Title: Protein abundance in human HepG2 liver cancer cells (1 to 559 of 7272)

HepG2 is a human hepatoblastoma-derived cell line widely used as a model of hepatocytes. These unmodified cells were the parental control in a study of JMJD5, a 2-oxoglutarate-dependent dioxygenase reported to regulate metabolism by restraining the arginine methyltransferase PRMT6. Whole cells were lysed in hot SDS buffer, digested on beads and analysed by data-independent acquisition.

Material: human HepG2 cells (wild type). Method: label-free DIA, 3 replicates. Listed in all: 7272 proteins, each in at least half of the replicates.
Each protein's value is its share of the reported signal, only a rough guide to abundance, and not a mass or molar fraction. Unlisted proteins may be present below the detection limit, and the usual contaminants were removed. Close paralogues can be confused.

symbol	name	amount (ppm)
H2AX	Histone H2AX	26000
H4C1	Histone H4	21000
H2BC5	Histone H2B type 1-D	18000
ACTB	Actin beta	13000
ENO1	Alpha-enolase	9400
MIF	Macrophage migration inhibitory factor	9300
PPIA	Peptidyl-prolyl cis-trans isomerase A	9100
HSPD1	60 kDa heat shock protein, mitochondrial	8700
PRDX2	Peroxiredoxin-2	7100
TUBB3	Tubulin beta-3 chain	6500
EEF1A1	Elongation factor 1-alpha 1	6000
KRT8	Keratin, type II cytoskeletal 8	5800
AKR1C3	Aldo-keto reductase family 1 member C3	5600
ALDOA	Fructose-bisphosphate aldolase A	5500
H1-2	Histone H1.2	5000
PRDX1	Peroxiredoxin-1	4900
FABP1	Fatty acid-binding protein, liver	4500
CFL1	Cofilin-1	4400
TUBB6	Tubulin beta-6 chain	4300
HSP90AB1	Heat shock protein HSP 90-beta	4300
GAPDH	Glyceraldehyde-3-phosphate dehydrogenase	4200
PEBP1	Phosphatidylethanolamine-binding protein 1	4200
TUBB	Tubulin beta chain	4200
NME1	Nucleoside diphosphate kinase A	4100
H3C1/H3C15	Histone H3.1	4100
EEF2	Elongation factor 2	3900
NPM1	Nucleophosmin	3800
PFN1	Profilin-1	3700
HSPA8	Heat shock cognate 71 kDa protein	3700
TUBA1C	Tubulin alpha-1C chain	3600
PKM	Pyruvate kinase	3600
HSPA5	Endoplasmic reticulum chaperone BiP	3500
TRAP1	Heat shock protein 75 kDa, mitochondrial	3500
H1-5	Histone H1.5	3400
HSPE1	10 kDa heat shock protein, mitochondrial	3400
ALDOC	Fructose-bisphosphate aldolase C	3300
IDH1	Isocitrate dehydrogenase [NADP] cytoplasmic	3200
UBA52	Ubiquitin-ribosomal protein eL40 fusion protein	3200
PPIB	Peptidyl-prolyl cis-trans isomerase B	3200
HNRNPA1	Heterogeneous nuclear ribonucleoprotein A1	3200
HSP90AA1	Heat shock protein HSP 90-alpha	3100
RPS18	Small ribosomal subunit protein uS13	3100
P4HB	Protein disulfide-isomerase	3000
TPI1	Triosephosphate isomerase	2800
PDIA3	Protein disulfide-isomerase A3	2800
RPS3A	Small ribosomal subunit protein eS1	2800
KRT18	Keratin, type I cytoskeletal 18	2700
RPS8	Small ribosomal subunit protein eS8	2700
TUBB4B	Tubulin beta-4B chain	2700
RPL11	Large ribosomal subunit protein uL5	2700
HNRNPC	Heterogeneous nuclear ribonucleoprotein C	2600
RPS29	Small ribosomal subunit protein uS14	2600
DHRS2	Dehydrogenase/reductase SDR family member 2, mitochondrial	2600
RPL4	Large ribosomal subunit protein uL4	2500
SRSF3	Serine/arginine-rich splicing factor 3	2500
HNRNPK	Heterogeneous nuclear ribonucleoprotein K	2500
RPL12	Large ribosomal subunit protein uL11	2400
AKR1C1	Aldo-keto reductase family 1 member C1	2400
PCNA	Proliferating cell nuclear antigen	2400
UGDH	UDP-glucose 6-dehydrogenase	2400
RPL23	Large ribosomal subunit protein uL14	2300
H2BC11	Histone H2B type 1-J	2300
RPL6	Large ribosomal subunit protein eL6	2300
NCL	Nucleolin	2300
RAN	GTP-binding nuclear protein Ran	2300
RPL28	Large ribosomal subunit protein eL28	2200
HSP90B1	Endoplasmin	2200
PDIA6	Protein disulfide-isomerase A6	2200
RPL13	Large ribosomal subunit protein eL13	2200
TUBA4A	Tubulin alpha-4A chain	2200
RPL7A	Large ribosomal subunit protein eL8	2100
RPS16	Small ribosomal subunit protein uS9	2100
ALDH1A1	Aldehyde dehydrogenase 1A1	2100
PRDX4	Peroxiredoxin-4	2100
HNRNPU	Heterogeneous nuclear ribonucleoprotein U	2100
RPL7	Large ribosomal subunit protein uL30	2100
RPL3	Large ribosomal subunit protein uL3	2000
RPS25	Small ribosomal subunit protein eS25	2000
RPS2	Small ribosomal subunit protein uS5	2000
RPL22	Large ribosomal subunit protein eL22	2000
RPS20	Small ribosomal subunit protein uS10	1900
EIF4A3	Eukaryotic initiation factor 4A-III	1900
MDH1	Malate dehydrogenase, cytoplasmic	1900
PGAM1	Phosphoglycerate mutase 1	1900
PABPC1	Polyadenylate-binding protein	1800
RPL30	Large ribosomal subunit protein eL30	1800
SYNCRIP	Heterogeneous nuclear ribonucleoprotein Q	1800
HSPA9	Stress-70 protein, mitochondrial	1800
RPS19	Small ribosomal subunit protein eS19	1800
TXNDC5	Thioredoxin domain-containing protein 5	1800
GALK1	Galactokinase	1800
RPL26	Large ribosomal subunit protein uL24	1800
RPS11	Small ribosomal subunit protein uS17	1800
TPM3	Tropomyosin alpha-3 chain	1800
RPL24	Large ribosomal subunit protein eL24	1800
SET	Protein SET	1800
RPS6	Small ribosomal subunit protein eS6	1700
RPL31	Large ribosomal subunit protein eL31	1700
GLUD1	Glutamate dehydrogenase 1, mitochondrial	1700
RPLP1	Large ribosomal subunit protein P1	1700
AKR1D1	Aldo-keto reductase family 1 member D1	1700
PGK1	Phosphoglycerate kinase 1	1700
PCBP1	Poly(rC)-binding protein 1	1600
FASN	Fatty acid synthase	1600
ABCB6	ATP-binding cassette sub-family B member 6	1600
ATP5F1A	ATP synthase F(1) complex subunit alpha, mitochondrial	1600
PRDX6	Peroxiredoxin-6	1600
ATP5F1B	ATP synthase F(1) complex subunit beta, mitochondrial	1600
PTGES3	Prostaglandin E synthase 3	1600
ERP29	Endoplasmic reticulum resident protein 29	1600
PTMA	Prothymosin alpha	1600
C1QBP	Complement component 1 Q subcomponent-binding protein, mitochondrial	1600
EEF1B2	Elongation factor 1-beta	1600
YWHAE	14-3-3 protein epsilon	1600
CLIC1	Chloride intracellular channel protein 1	1600
PPIF	Peptidyl-prolyl cis-trans isomerase F, mitochondrial	1500
HNRNPH1	Heterogeneous nuclear ribonucleoprotein H	1500
RPS23	Small ribosomal subunit protein uS12	1500
LDHA	L-lactate dehydrogenase A chain	1500
HNRNPA2B1	Heterogeneous nuclear ribonucleoproteins A2/B1	1500
MDH2	Malate dehydrogenase, mitochondrial	1500
EEF1D	Elongation factor 1-delta	1500
ACTBL2	Beta-actin-like protein 2	1500
VDAC1	Non-selective voltage-gated ion channel VDAC1	1400
YWHAZ	14-3-3 protein zeta/delta	1400
RPS5	Small ribosomal subunit protein uS7	1400
KRT19	Keratin, type I cytoskeletal 19	1400
DDT	D-dopachrome decarboxylase	1400
HSPA1L	Heat shock 70 kDa protein 1-like	1400
NME2P1	Putative nucleoside diphosphate kinase	1400
TKT	Transketolase	1400
MAP2K3	Dual specificity mitogen-activated protein kinase kinase 3	1400
RPSA	Small ribosomal subunit protein uS2	1300
RPS9	Small ribosomal subunit protein uS4	1300
RPS12	Small ribosomal subunit protein eS12	1300
RPL17	Large ribosomal subunit protein uL22	1300
SRSF5	Serine/arginine-rich splicing factor 5	1300
HMGB1	High mobility group protein B1	1300
DBI	Acyl-CoA-binding protein	1300
HSPA6	Heat shock 70 kDa protein 6	1300
XPNPEP3	Xaa-Pro aminopeptidase 3	1300
SRP14	Signal recognition particle 14 kDa protein	1300
RALY	RNA-binding protein Raly	1300
RPL35A	Large ribosomal subunit protein eL33	1300
CALM1/CALM2/CALM3	Calmodulin-1	1300
RPS26	Small ribosomal subunit protein eS26	1200
RPL18	Large ribosomal subunit protein eL18	1200
TXN	Thioredoxin	1200
RPL34	Large ribosomal subunit protein eL34	1200
RPS21	Small ribosomal subunit protein eS21	1200
RPL21	Large ribosomal subunit protein eL21	1200
RPS3	Small ribosomal subunit protein uS3	1200
SLC25A5	ADP/ATP translocase 2	1200
DDX39B	Spliceosome RNA helicase DDX39B	1200
TPM4	Tropomyosin alpha-4 chain	1200
RPL23A	Large ribosomal subunit protein uL23	1200
STMN1	Stathmin	1200
SKIC3	Superkiller complex protein 3	1200
PGD	6-phosphogluconate dehydrogenase, decarboxylating	1200
RPL27A	Large ribosomal subunit protein uL15	1200
IGF2BP1	Insulin-like growth factor 2 mRNA-binding protein 1	1200
H2AC11/H2AC12/H2AC14/…	Histone H2A type 1	1200
PDIA4	Protein disulfide-isomerase A4	1200
HINT1	Adenosine 5'-monophosphoramidase HINT1	1100
LMAN2	Vesicular integral-membrane protein VIP36	1100
RPL9	Large ribosomal subunit protein uL6	1100
SOD1	Superoxide dismutase [Cu-Zn]	1100
HNRNPA3	Heterogeneous nuclear ribonucleoprotein A3	1100
RPL18A	Large ribosomal subunit protein eL20	1100
KHSRP	Far upstream element-binding protein 2	1100
ATIC	Bifunctional purine biosynthesis protein ATIC	1100
RBM34	RNA-binding protein 34	1100
SULT1A1	Sulfotransferase 1A1	1100
HNRNPR	Heterogeneous nuclear ribonucleoprotein R	1100
RPL32	Large ribosomal subunit protein eL32	1100
CRIP1	Cysteine-rich protein 1	1100
VDAC2	Non-selective voltage-gated ion channel VDAC2	1000
ANP32A	Acidic leucine-rich nuclear phosphoprotein 32 family member A	1000
EZR	Ezrin	1000
SRP9	Signal recognition particle 9 kDa protein	1000
MRPL24	Large ribosomal subunit protein uL24m	1000
RPL14	Large ribosomal subunit protein eL14	1000
FAU	Ubiquitin-like FUBI-ribosomal protein eS30 fusion protein	1000
CCT8	T-complex protein 1 subunit theta	1000
SNRPB/SNRPN	Small nuclear ribonucleoprotein-associated proteins B and B'	1000
RPS27	Small ribosomal subunit protein eS27	1000
PHGDH	D-3-phosphoglycerate dehydrogenase	1000
PSMA1	Proteasome subunit alpha type-1	990
RPS13	Small ribosomal subunit protein uS15	980
TBCA	Tubulin-specific chaperone A	980
RPL10A	Large ribosomal subunit protein uL1	980
RPS28	Small ribosomal subunit protein eS28	970
NQO1	NAD(P)H dehydrogenase [quinone] 1	950
SFPQ	Splicing factor proline and glutamine rich	940
CBX3	Chromobox protein homolog 3	940
PYCR2	Pyrroline-5-carboxylate reductase 2	930
HNRNPDL	Heterogeneous nuclear ribonucleoprotein D-like	930
LMNA	Prelamin-A/C	920
RPL15	Large ribosomal subunit protein eL15	910
PRKCSH	Glucosidase 2 subunit beta	910
PARK7	Parkinson disease protein 7	910
ATP5F1D	ATP synthase F(1) complex subunit delta, mitochondrial	910
HADHB	Trifunctional enzyme subunit beta, mitochondrial	900
RPS14	Small ribosomal subunit protein uS11	900
SLC25A6	ADP/ATP translocase 3	900
SLIRP	SRA stem-loop-interacting RNA-binding protein, mitochondrial	890
ACAT2	Acetyl-CoA acetyltransferase, cytosolic	890
RPLP2	Large ribosomal subunit protein P2	890
SRSF2	Serine/arginine-rich splicing factor 2	870
RPL10	Large ribosomal subunit protein uL16	860
GPC3	Glypican-3	860
HNRNPA0	Heterogeneous nuclear ribonucleoprotein A0	860
RPL27	Large ribosomal subunit protein eL27	860
STIP1	Stress-induced-phosphoprotein 1	850
QPRT	Nicotinate-nucleotide pyrophosphorylase [carboxylating]	850
RPL37A	Large ribosomal subunit protein eL43	850
PAICS	Bifunctional phosphoribosylaminoimidazole carboxylase/phosphoribosylaminoimidazole succinocarboxamide synthetase	850
XRCC6	X-ray repair cross-complementing protein 6	840
RPS7	Small ribosomal subunit protein eS7	840
PHB1	Prohibitin 1	840
RPL8	Large ribosomal subunit protein uL2	840
TPD52L2	Tumor protein D54	840
COX6B1	Cytochrome c oxidase subunit 6B1	840
DDX21	Nucleolar RNA helicase 2	840
MYDGF	Myeloid-derived growth factor	830
PDLIM1	PDZ and LIM domain protein 1	830
RPL36	Large ribosomal subunit protein eL36	830
ATP5PO	ATP synthase peripheral stalk subunit OSCP, mitochondrial	830
TMSB10	Thymosin beta-10	820
RACK1	Small ribosomal subunit protein RACK1	810
CCT3	T-complex protein 1 subunit gamma	810
PABPC4	Polyadenylate-binding protein 4	800
BOLA2	BolA-like protein 2	800
RANBP1	Ran-specific GTPase-activating protein	800
SUMO2	Small ubiquitin-related modifier 2	790
SERPINH1	Serpin H1	790
RPS4X	Small ribosomal subunit protein eS4, X isoform	790
ST13	Hsc70-interacting protein	790
CFL2	Cofilin-2	790
DSTN	Destrin	790
LYZ	Lysozyme C	780
DDX5	Probable ATP-dependent RNA helicase DDX5	780
CCT6A	T-complex protein 1 subunit zeta	780
VCP	Transitional endoplasmic reticulum ATPase	780
SNRPD3	Small nuclear ribonucleoprotein Sm D3	780
EIF4A1	Eukaryotic initiation factor 4A-I	780
RPL19	Large ribosomal subunit protein eL19	780
TUFM	Elongation factor Tu, mitochondrial	780
GLO1	Lactoylglutathione lyase	780
RPN1	Dolichyl-diphosphooligosaccharide--protein glycosyltransferase subunit 1	770
CAPZA2	F-actin-capping protein subunit alpha-2	770
ATP1A1	Sodium/potassium-transporting ATPase subunit alpha-1	760
ACP1	Low molecular weight phosphotyrosine protein phosphatase	760
LRRC59	Leucine-rich repeat-containing protein 59	750
MACROH2A1	Core histone macro-H2A.1	750
TALDO1	Transaldolase	750
RPL5	Large ribosomal subunit protein uL18	740
TKFC	Triokinase/FMN cyclase	730
ANXA4	Annexin A4	730
SCP2	Sterol carrier protein 2	730
VAT1	Synaptic vesicle membrane protein VAT-1 homolog	730
HSPA1A/HSPA1B	Heat shock 70 kDa protein 1A	720
AGMAT	Guanidino acid hydrolase, mitochondrial	720
RPL36AL	Ribosomal protein eL42-like	720
GLRX3	Glutaredoxin-3	720
ETFB	Electron transfer flavoprotein subunit beta	720
E5RI56	S-phase kinase-associated protein 1	710
GSTO1	Glutathione S-transferase omega-1	710
XRCC5	X-ray repair cross-complementing protein 5	710
PRDX5	Peroxiredoxin-5, mitochondrial	700
PSAT1	Phosphoserine aminotransferase	700
RPS15A	Small ribosomal subunit protein uS8	700
CALU	Calumenin	700
PPA1	Inorganic pyrophosphatase	700
SNRPE	Small nuclear ribonucleoprotein E	700
ALDH1B1	Aldehyde dehydrogenase X, mitochondrial	700
PTBP1	Polypyrimidine tract-binding protein 1	690
AKR1C2	Aldo-keto reductase family 1 member C2	690
ALYREF	Aly/REF export factor	690
CALR	Calreticulin	690
HYOU1	Hypoxia up-regulated protein 1	680
SHMT2	Serine hydroxymethyltransferase, mitochondrial	680
OLA1	Obg-like ATPase 1	680
F8W031	DUF3456 domain-containing protein	680
NASP	Nuclear autoantigenic sperm protein	670
HSPA4	Heat shock 70 kDa protein 4	670
ATP5F1C	ATP synthase F(1) complex subunit gamma, mitochondrial	670
RPS17	Small ribosomal subunit protein eS17	660
AK2	Adenylate kinase 2, mitochondrial	660
APEX1	DNA repair nuclease/redox regulator APEX1	660
MATR3	Matrin-3	660
NUBP2	Cytosolic Fe-S cluster assembly factor NUBP2	660
VIL1	Villin-1	650
CKB	Creatine kinase B-type	650
PSME1	Proteasome activator complex subunit 1	650
PCBD1	Pterin-4-alpha-carbinolamine dehydratase	650
PEG10	Retrotransposon-derived protein PEG10	650
GPI	Glucose-6-phosphate isomerase	650
SND1	Staphylococcal nuclease domain-containing protein 1	650
ATP5ME	ATP synthase F(0) complex subunit e, mitochondrial	650
COX5A	Cytochrome c oxidase subunit 5A, mitochondrial	640
HAS1	hyaluronan synthase	640
FDXR	NADPH:adrenodoxin oxidoreductase, mitochondrial	640
YME1L1	ATP-dependent zinc metalloprotease YME1L1	640
PSMA6	Proteasome subunit alpha type-6	640
HLA-A	HLA class I histocompatibility antigen, A alpha chain	640
RPS27A	Ubiquitin-ribosomal protein eS31 fusion protein	640
CUTA	Protein CutA	640
ARPC4	Actin-related protein 2/3 complex subunit 4	630
CACYBP	Calcyclin-binding protein	630
AHCY	Adenosylhomocysteinase	630
RRBP1	Ribosome-binding protein 1	620
ACAT1	Acetyl-CoA acetyltransferase, mitochondrial	620
SRSF7	Serine/arginine-rich splicing factor 7	620
CLTA	Clathrin light chain A	610
GDI2	Rab GDP dissociation inhibitor beta	610
SSB	Lupus La protein	610
TRIM28	Transcription intermediary factor 1-beta	610
PSMA7	Proteasome subunit alpha type-7	600
H7C469	Cathepsin D	600
CCT7	T-complex protein 1 subunit eta	600
CAPZA1	F-actin-capping protein subunit alpha-1	600
SPTBN1	Spectrin beta chain, non-erythrocytic 1	600
LGALS8	Galectin-8	600
AKR1B10	Aldo-keto reductase family 1 member B10	600
CCDC47	PAT complex subunit CCDC47	590
HDLBP	Vigilin	590
PA2G4	Proliferation-associated protein 2G4	590
SRSF6	Serine/arginine-rich splicing factor 6	590
FTL	Ferritin light chain	590
CCT2	T-complex protein 1 subunit beta	590
HNRNPAB	Heterogeneous nuclear ribonucleoprotein A/B	590
PSAP	Prosaposin	580
NONO	Non-POU domain-containing octamer-binding protein	580
CCT5	T-complex protein 1 subunit epsilon	570
ANP32B	Acidic leucine-rich nuclear phosphoprotein 32 family member B	570
PRDX3	Thioredoxin-dependent peroxide reductase, mitochondrial	570
ALDH18A1	Delta-1-pyrroline-5-carboxylate synthase	570
YWHAG	14-3-3 protein gamma	570
APRT	Adenine phosphoribosyltransferase	570
ATP5F1E	ATP synthase F(1) complex subunit epsilon, mitochondrial	560
TFRC	Transferrin receptor protein 1	560
NUTF2	Nuclear transport factor 2	560
H1-0	Histone H1.0	560
LGALS1	Galectin-1	550
FLNB	Filamin-B	550
PYCR1	Pyrroline-5-carboxylate reductase 1, mitochondrial	550
YWHAQ	14-3-3 protein theta	550
CPPED1	Serine/threonine-protein phosphatase CPPED1	550
ACLY	ATP-citrate synthase	550
ANXA5	Annexin	550
COX5B	Cytochrome c oxidase subunit 5B, mitochondrial	550
FUBP1	Far upstream element-binding protein 1	540
RPL38	Large ribosomal subunit protein eL38	540
ACOT1	Acyl-coenzyme A thioesterase 1	540
SULT2A1	Sulfotransferase 2A1	540
SEPTIN9	Septin-9	540
EEF1G	Elongation factor 1-gamma	540
BTF3	Transcription factor BTF3	530
PDCD5	Programmed cell death protein 5	530
ACTA1	Actin alpha 1, skeletal muscle	530
AKR1A1	Aldo-keto reductase family 1 member A1	530
PABPN1	Polyadenylate-binding protein 2	530
DEK	Protein DEK	530
RPL29	Large ribosomal subunit protein eL29	530
GOT1	Aspartate aminotransferase, cytoplasmic	530
TXNDC17	Thioredoxin domain-containing protein 17	530
RPS10P5	Putative ribosomal protein eS10-like	530
CSTB	Cystatin-B	520
RPS24	Small ribosomal subunit protein eS24	520
ETFA	Electron transfer flavoprotein subunit alpha, mitochondrial	520
TCP1	T-complex protein 1 subunit alpha	520
SEC31A	Protein transport protein Sec31A	520
SUMO1	Small ubiquitin-related modifier 1	520
U2AF2	Splicing factor U2AF 65 kDa subunit	520
NHERF1	Na(+)/H(+) exchange regulatory cofactor NHE-RF1	520
DDX3X	ATP-dependent RNA helicase DDX3X	510
BAX	Apoptosis regulator BAX	510
CKAP4	Cytoskeleton-associated protein 4	510
DPYSL2	Dihydropyrimidinase-related protein 2	510
ACTG1	Actin, cytoplasmic 2	500
SUB1	Activated RNA polymerase II transcriptional coactivator p15	500
UBE2V2	Ubiquitin-conjugating enzyme E2 variant 2	500
G3BP1	Ras GTPase-activating protein-binding protein 1	500
RPL13A	Large ribosomal subunit protein uL13	490
IMPDH2	Inosine-5'-monophosphate dehydrogenase 2	490
MYL6	Myosin light polypeptide 6	490
HNRNPF	Heterogeneous nuclear ribonucleoprotein F	490
PCK2	Phosphoenolpyruvate carboxykinase [GTP], mitochondrial	490
STAU1	Double-stranded RNA-binding protein Staufen homolog 1	490
SARS1	Serine--tRNA ligase, cytoplasmic	480
H2BC12L	Histone H2B type F-S	480
B4DLN1	Mitochondrial dicarboxylate carrier	480
CCS	Copper chaperone for superoxide dismutase	480
LRPPRC	Leucine-rich PPR motif-containing protein, mitochondrial	480
HADHA	Trifunctional enzyme subunit alpha, mitochondrial	480
SNRPD2	Small nuclear ribonucleoprotein Sm D2	480
UQCRC2	Cytochrome b-c1 complex subunit 2, mitochondrial	480
GCSH	Glycine cleavage system H protein, mitochondrial	480
ACTR5	Actin-related protein 5	470
CRYZ	Quinone oxidoreductase	470
NAP1L1	Nucleosome assembly protein 1-like 1	470
EIF3C	Eukaryotic translation initiation factor 3 subunit C	470
DUT	Deoxyuridine 5'-triphosphate nucleotidohydrolase, mitochondrial	470
AK4	Adenylate kinase 4, mitochondrial	460
DDOST	Dolichyl-diphosphooligosaccharide--protein glycosyltransferase 48 kDa subunit	460
CCT4	T-complex protein 1 subunit delta	460
UBE2V1	Ubiquitin-conjugating enzyme E2 variant 1	460
ARHGDIA	Rho GDP-dissociation inhibitor 1	460
STMN2	Stathmin-2	460
LAMP1	Lysosome-associated membrane glycoprotein 1	450
GMDS	GDP-mannose 4,6 dehydratase	450
PSMA5	Proteasome subunit alpha type-5	450
WDR1	WD repeat-containing protein 1	450
SSR4	Translocon-associated protein subunit delta	450
KHDRBS1	KH domain-containing, RNA-binding, signal transduction-associated protein 1	450
IDH2	Isocitrate dehydrogenase [NADP], mitochondrial	450
ATP5PD	ATP synthase peripheral stalk subunit d, mitochondrial	450
RSL1D1	Ribosomal L1 domain-containing protein 1	450
RPS10-NUDT3	Small ribosomal subunit protein eS10	440
SEC23A	Protein transport protein Sec23A	440
CLTC	Clathrin heavy chain 1	440
RIDA	2-iminobutanoate/2-iminopropanoate deaminase	440
LAP3	Cytosol aminopeptidase	440
MTHFD1	C-1-tetrahydrofolate synthase, cytoplasmic	440
APOE	Apolipoprotein E	440
DDX1	ATP-dependent RNA helicase DDX1	440
ALDH4A1	Delta-1-pyrroline-5-carboxylate dehydrogenase, mitochondrial	440
EIF4H	Eukaryotic translation initiation factor 4H	440
CAPZB	F-actin-capping protein subunit beta	440
ERH	Enhancer of rudimentary homolog	430
EML4	Echinoderm microtubule-associated protein-like 4	430
CSE1L	Exportin-2	430
ILF3	Interleukin enhancer-binding factor 3	430
NUDC	Nuclear migration protein nudC	430
HSD17B4	Peroxisomal multifunctional enzyme type 2	430
RHOA	Transforming protein RhoA	430
FABP5	Fatty acid-binding protein 5	430
NACA	Nascent polypeptide-associated complex subunit alpha, muscle-specific form	430
ARPC5	Actin-related protein 2/3 complex subunit 5	430
LRRC45	Leucine-rich repeat-containing protein 45	420
CAP1	Adenylyl cyclase-associated protein 1	420
RTCB	RNA-splicing ligase RtcB homolog	420
NAA15	N-alpha-acetyltransferase 15, NatA auxiliary subunit	420
SOD2	Superoxide dismutase [Mn], mitochondrial	420
NDUFB10	NADH dehydrogenase [ubiquinone] 1 beta subcomplex subunit 10	420
RBM3	RNA-binding protein 3	420
UQCRFS1	Cytochrome b-c1 complex subunit Rieske, mitochondrial	420
CTSB	Cathepsin B	420
RNF2	E3 ubiquitin-protein ligase RING2	420
PGRMC1	Membrane-associated progesterone receptor component 1	420
DDX17	Probable ATP-dependent RNA helicase DDX17	420
SAFB	Scaffold attachment factor B1	410
RPS6KA3	Ribosomal protein S6 kinase alpha-3	410
NAP1L4	Nucleosome assembly protein 1-like 4	410
EIF4B	Eukaryotic translation initiation factor 4B	410
GSR	Glutathione reductase, mitochondrial	410
SNRPG	Small nuclear ribonucleoprotein G	410
CANX	Calnexin	400
HSPB1	Heat shock protein beta-1	400
SNRPF	Small nuclear ribonucleoprotein F	400
H2AC21	Histone H2A type 2-B	400
BSG	Basigin	400
COMT	Catechol O-methyltransferase	400
ELAVL1	ELAV-like protein 1	400
MYL12B/MYL12A	Myosin regulatory light chain 12B	400
KPNB1	Importin subunit beta-1	400
LASP1	LIM and SH3 domain protein 1	390
TIMM13	Mitochondrial import inner membrane translocase subunit Tim13	390
FUBP3	Far upstream element-binding protein 3	390
RBMX	RNA-binding motif protein, X chromosome	390
GOT2	Aspartate aminotransferase, mitochondrial	390
EIF6	Eukaryotic translation initiation factor 6	390
GLRX	Glutaredoxin-1	390
FSCN1	Fascin	390
SAP18	Histone deacetylase complex subunit SAP18	390
SRSF10	Serine/arginine-rich splicing factor 10	390
SEC22B	Vesicle-trafficking protein SEC22b	390
YBX1	Y-box-binding protein 1	390
ATP5MG	ATP synthase F(0) complex subunit g, mitochondrial	380
PPM1G	Protein phosphatase 1G	380
ATP6V1G1	V-type proton ATPase subunit G 1	380
RAB10	Ras-related protein Rab-10	380
PSPH	Phosphoserine phosphatase	380
PSMC3	26S proteasome regulatory subunit 6A	380
IGBP1	Immunoglobulin-binding protein 1	380
YWHAB	14-3-3 protein beta/alpha	380
SLC25A1	Tricarboxylate transport protein, mitochondrial	380
RBBP4	Histone-binding protein RBBP4	380
SARNP	SAP domain-containing ribonucleoprotein	370
COX6C	Cytochrome c oxidase subunit 6C	370
UBA2	SUMO-activating enzyme subunit 2	370
CAPRIN1	Caprin-1	370
CTNNB1	Catenin beta-1	370
PCMT1	Protein-L-isoaspartate(D-aspartate) O-methyltransferase	370
RPL35	Large ribosomal subunit protein uL29	370
DHX9	ATP-dependent RNA helicase A	370
CORO1C	Coronin-1C	370
LAD1	Ladinin-1	370
RAB11B	Ras-related protein Rab-11B	370
ARPC5L	Actin-related protein 2/3 complex subunit 5-like protein	370
UBQLN4	Ubiquilin-4	370
SDHB	Succinate dehydrogenase [ubiquinone] iron-sulfur subunit, mitochondrial	370
DDAH1	N(G),N(G)-dimethylarginine dimethylaminohydrolase 1	360
FKBP4	Peptidyl-prolyl cis-trans isomerase FKBP4	360
EIF5	Eukaryotic translation initiation factor 5	360
HNRNPH3	Heterogeneous nuclear ribonucleoprotein H3	360
PHB2	Prohibitin-2	360
MAPRE1	Microtubule-associated protein RP/EB family member 1	360
GSPT1	Eukaryotic peptide chain release factor GTP-binding subunit ERF3A	360
NANS	N-acetylneuraminate-9-phosphate synthase	360
PSPC1	Paraspeckle component 1	360
TPT1	Translationally-controlled tumor protein	360
MRPL43	Large ribosomal subunit protein mL43	360
MRPL41	Large ribosomal subunit protein mL41	360
ECH1	Delta(3,5)-Delta(2,4)-dienoyl-CoA isomerase, mitochondrial	360
CX3CL1	Fractalkine	360
HSD17B10	3-hydroxyacyl-CoA dehydrogenase type-2	360
VBP1	Prefoldin subunit 3	360
ACADSB	Short/branched chain specific acyl-CoA dehydrogenase, mitochondrial	360
PSMA2	Proteasome subunit alpha type-2	360
ECHS1	Enoyl-CoA hydratase, mitochondrial	350
HSPH1	Heat shock protein 105 kDa	350
SH3BGRL3	SH3 domain-binding glutamic acid-rich-like protein 3	350
AIMP1	Aminoacyl tRNA synthase complex-interacting multifunctional protein 1	350
BAG2	BAG family molecular chaperone regulator 2	350
EIF2S2	Eukaryotic translation initiation factor 2 subunit 2	350
DYNLRB1	Dynein light chain roadblock-type 1	350
EIF3I	Eukaryotic translation initiation factor 3 subunit I	340
SRSF1	Serine/arginine-rich splicing factor 1	340
TLN1	Talin-1	340
ALDH2	Aldehyde dehydrogenase, mitochondrial	340
PARP1	Poly [ADP-ribose] polymerase 1	340
ATAD3A	ATPase family AAA domain-containing protein 3A	340
HSDL2	Hydroxysteroid dehydrogenase-like protein 2	340
RAB7A	Ras-related protein Rab-7a	340
RAC1	Ras-related C3 botulinum toxin substrate 1	340
PPP2R1A	Serine/threonine-protein phosphatase 2A 65 kDa regulatory subunit A alpha isoform	340
TRA2A	Transformer-2 protein homolog alpha	340
CS	Citrate synthase, mitochondrial	340
PGRMC2	Membrane-associated progesterone receptor component 2	340
PSMD11	26S proteasome non-ATPase regulatory subunit 11	330
S100P	Protein S100-P	330
PSMD6	26S proteasome non-ATPase regulatory subunit 6	330
GPT2	Alanine aminotransferase 2	330
UQCRC1	Cytochrome b-c1 complex subunit 1, mitochondrial	330
HMGB2	High mobility group protein B2	330
PCYT2	Ethanolamine-phosphate cytidylyltransferase	330
RUVBL2	RuvB-like 2	330
TMPO	Lamina-associated polypeptide 2, isoform alpha	320
CSRP1	Cysteine and glycine-rich protein 1	320
MAT1A	S-adenosylmethionine synthase isoform type-1	320
DCXR	L-xylulose reductase	320
CNPY2	Protein canopy homolog 2	320
SQSTM1	Sequestosome-1	320
ANXA6	Annexin	320
U2AF1	Splicing factor U2AF 35 kDa subunit	320
PDHB	Pyruvate dehydrogenase E1 component subunit beta, mitochondrial	320
COX4I1	Cytochrome c oxidase subunit 4 isoform 1, mitochondrial	320

Core histones and linker histones rank among the most abundant proteins, as expected from a harsh SDS lysate that solubilises chromatin. Next come glycolytic enzymes, chaperones, cytoskeletal proteins and ribosomal proteins. Liver-type proteins such as liver fatty acid-binding protein (FABP1) and the keratin 8/18 pair of simple epithelia also rank high, fitting the hepatocyte-like origin of the line.